ARL2, ADP-ribosylation factor-like protein 2, Sus scrofa

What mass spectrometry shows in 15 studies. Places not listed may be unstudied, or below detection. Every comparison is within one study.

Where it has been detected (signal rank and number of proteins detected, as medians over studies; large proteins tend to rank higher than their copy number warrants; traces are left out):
- pituitary gland; rank 1500 of 6400 (1 study)
- oocytes; rank 940 of 1700 (1 study)
- lung; rank 2100 of 6100 (1 study)
- longissimus dorsi muscle; rank 2400 of 5100 (1 study)
- lung; rank 2300 of 4600 (1 study)
- liver; rank 2600 of 5600 (1 study)
- pancreatic ductal organoids; rank 3200 of 8300 (1 study)
- endometrium; rank 2600 of 5100 (1 study)
- heart left ventricle; rank 2200 of 3500 (1 study)
- caudate nucleus; rank 2800 of 5100 (1 study)
- pancreas; rank 3200 of 6500 (2 studies, 1600 to 4700)
- granulosa cells; rank 2500 of 3700 (2 studies, 2000 to 2900)
- anterior pituitary cells; rank 4200 of 6400 (1 study)